# RING-box protein 1 (rbx-1) in Caenorhabditis elegans

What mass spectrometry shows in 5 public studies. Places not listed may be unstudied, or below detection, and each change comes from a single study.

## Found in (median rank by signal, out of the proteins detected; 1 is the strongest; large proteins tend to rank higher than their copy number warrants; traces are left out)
* whole animal [rank 2600 of 4700 (2 studies)]
* whole body [rank 3400 of 5700 (2 studies, 3100 to 3700)]

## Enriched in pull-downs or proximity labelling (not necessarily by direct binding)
* Sip1 pull-down vs pre-immune serum control, at 20 °C, in antiserum co-immunoprecipitations from lysate of mixed-stage Caenorhabditis elegans worms: quantified only in Sip1 20 °C (n=3)
* Hsp16.2 pull-down vs pre-immune serum control, at 20 °C, in antiserum co-immunoprecipitations from lysate of mixed-stage Caenorhabditis elegans worms: quantified only in Hsp16.2 20 °C (n=3)